== B4gat1 (Beta-1,4-glucuronyltransferase 1), Mus musculus ==

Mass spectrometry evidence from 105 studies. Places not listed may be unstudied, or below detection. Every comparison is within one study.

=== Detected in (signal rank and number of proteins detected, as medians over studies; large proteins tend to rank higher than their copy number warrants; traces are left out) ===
  cerebrospinal fluid | no. 150 of 1100 (7 studies, 100 to 380)
  bone marrow stromal cells | no. 370 of 800 (1 study)
  blood myeloid cells | no. 1300 of 6000 (1 study)
  blood plasma | no. 980 of 1900 (2 studies, 650 to 1300)
  calvaria | no. 1600 of 4600 (1 study)
  astrocytes | no. 2200 of 6200 (1 study)
  forebrain excitatory neurons | no. 2000 of 4700 (1 study)
  cardiomyocytes | no. 2400 of 5500 (1 study)
  colon | no. 2900 of 7500 (1 study)
  subcutaneous adipose tissue | no. 3200 of 8700 (1 study)
  primary neurons | no. 3400 of 9200 (1 study)
  posterior presomitic mesoderm | no. 3100 of 7400 (1 study)
  visceral adipose tissue | no. 3700 of 8700 (1 study)
  cortex | no. 3300 of 6700 (1 study)
  pancreatic islets | no. 3400 of 7200 (2 studies)
  podocytes | no. 3500 of 7400 (1 study)
  hepatoma cells | no. 4100 of 8600 (1 study)
  dentate gyrus | no. 3000 of 4700 (1 study)
  cortical neurons | no. 3400 of 5900 (2 studies, 2200 to 4600)
  dorsal root ganglion | no. 4300 of 8800 (2 studies)
  hypothalamus | no. 3900 of 7100 (3 studies, 3800 to 4200)
  brown adipose tissue | no. 4100 of 7900 (1 study)
  cortical astrocytes | no. 3700 of 6500 (1 study)
  spinal cord stem cell cultures | no. 4100 of 7700 (1 study)
  anterior presomitic mesoderm | no. 4200 of 7800 (1 study)
  cultured microglia | no. 4000 of 7000 (1 study)
  cerebral cortex | no. 4200 of 7800 (2 studies, 3800 to 4600)
  hippocampus | no. 4000 of 6800 (5 studies, 3500 to 4700)
  NSC-34 cells | no. 3900 of 6300 (1 study)
  embryonic fibroblasts | no. 4100 of 6900 (7 studies, 3300 to 5200)
  liver | no. 4200 of 7000 (15 studies, middle half 3700 to 4900)
  heart | no. 3800 of 5900 (4 studies, 2500 to 4800)
  left ventricle | no. 3600 of 5200 (2 studies, 3400 to 3800)
  microglia | no. 4500 of 8000 (2 studies, 4400 to 4600)
  Th17 cells | no. 4000 of 6000 (1 study)
  thalamus | no. 5000 of 8800 (1 study)
  sciatic nerve | no. 4500 of 7000 (3 studies, 3400 to 4800)
  somites | no. 4700 of 7500 (1 study)
  hippocampal neurons | no. 4700 of 7300 (2 studies, 4300 to 5000)
  brain | no. 4800 of 7500 (6 studies, 4000 to 6500)
  gonadal white adipocytes | no. 5000 of 7600 (1 study)
  Hepa 1-6 cells | no. 5000 of 7800 (1 study)
  fibroblasts | no. 5100 of 7900 (1 study)
  MIN6 cells | no. 5200 of 8300 (1 study)
  IMG microglial cells | no. 5100 of 7300 (1 study)
  kidney glomerulus | no. 5600 of 8800 (1 study)
  kidney | no. 5400 of 7900 (3 studies, 3600 to 6400)
  pancreas | no. 5500 of 7900 (1 study)
  lung | no. 6100 of 9400 (2 studies, 5900 to 6200)
  striatum | no. 5700 of 8300 (2 studies, 5200 to 6100)

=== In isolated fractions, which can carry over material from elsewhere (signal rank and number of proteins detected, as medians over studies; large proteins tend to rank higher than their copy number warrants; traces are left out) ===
  Melan-A cells, extracellular vesicles | no. 120 of 830 (1 study)
  reprogrammed hepatocytes, culture medium | no. 240 of 1700 (1 study)
  8661 pancreatic cancer cells, culture medium | no. 470 of 2600 (1 study)
  MIN6 cells, extracellular vesicles | no. 300 of 1100 (1 study)
  astrocytes, culture medium | no. 710 of 3400 (1 study)
  pancreatic cancer cells, culture medium | no. 700 of 2800 (1 study)
  9091 pancreatic cancer cells, culture medium | no. 780 of 2700 (1 study)
  bone marrow neutrophils, neutrophil extracellular traps (Mus musculus with SFTS virus) | no. 1200 of 4200 (1 study)

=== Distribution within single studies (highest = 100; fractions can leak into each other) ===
  posterior presomitic mesoderm 100, somites 25, anterior presomitic mesoderm 4
  fractions of 4T1 cells: motile vesicles 100, 2800 g pellet 51, small extracellular vesicles 37, blebbisomes 26, down to large extracellular vesicles 21

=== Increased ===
  low-quality vs standard-quality feeder layer, medium at 16 h [conditioned medium of lethally irradiated mouse 3T3-J2 fibroblast feeder cells]: 2.6-fold (n=3)
  CD3/CD28 stimulation for 48 h vs not stimulated, Foxk1 knockout [CD8+ T cells from wild-type mice]: 2.3-fold (n=4)
  pexidartinib (PLX3397) microglia depletion vs untreated control [cerebrospinal fluid of 3-month-old C57BL/6J mice]: 1.6-fold (n=9)
  wild-type C. rodentium-attached cells (6 dpi) vs uninfected [EpCAM+ colonic epithelial cells sorted from distal colon of C57BL/6 mice]: 1.6-fold (n=3)
  CRM12 C. rodentium-attached cells (6 dpi) vs uninfected [EpCAM+ colonic epithelial cells sorted from distal colon of C57BL/6 mice]: 1.4-fold (n=3)
  CYLD-deficient vs wild-type, day 3 of reprogramming [mouse embryonic fibroblasts and early iPSC colonies during reprogramming with Yamanaka factors]: 2.4-fold (n=3)
  CYLD-deficient vs wild-type, day 4 of reprogramming [mouse embryonic fibroblasts and early iPSC colonies during reprogramming with Yamanaka factors]: 2.9-fold (n=3)
  day 3 vs day 0 of reprogramming, CYLD-deficient [mouse embryonic fibroblasts and early iPSC colonies during reprogramming with Yamanaka factors]: 1.6-fold (n=3)
  ERK inhibitor (24 h) vs DMSO [primary myoblasts isolated from mouse gastrocnemius muscle and expanded in culture]: 1.8-fold (n=3)

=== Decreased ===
  trametinib plus nintedanib (7 days) vs untreated [secreted proteins in concentrated culture supernatant of mouse 9091 pancreatic cancer cells]: 1.5-fold (n=3)
  late 1-cell embryo vs MII oocyte [mouse oocytes and preimplantation embryos]: quantified only in MII oocyte (n=3)
  liver-specific Lonp1 knockout vs wild type [liver of mice]: 1.7-fold (n=3)
  14-week-old vs 4-week-old females [sciatic nerve of C57BL/6J mice]: 1.6-fold (n=3)

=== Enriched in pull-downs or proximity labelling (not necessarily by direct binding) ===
  LysoTag (L+) lysosome IP vs control (L-) IP [lysosome immunoprecipitates from liver of adult mice]: 34-fold (n=3)

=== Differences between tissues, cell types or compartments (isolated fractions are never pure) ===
  MoVes vs small EVs [extracellular vesicles from mouse 4T1 breast cancer cells]: 3.1-fold higher (n=3)
  MoVes vs large EVs [extracellular vesicles from mouse 4T1 breast cancer cells]: 4.1-fold higher (n=3)
  posterior PSM vs anterior PSM [Mus musculus]: 18-fold higher (n=3)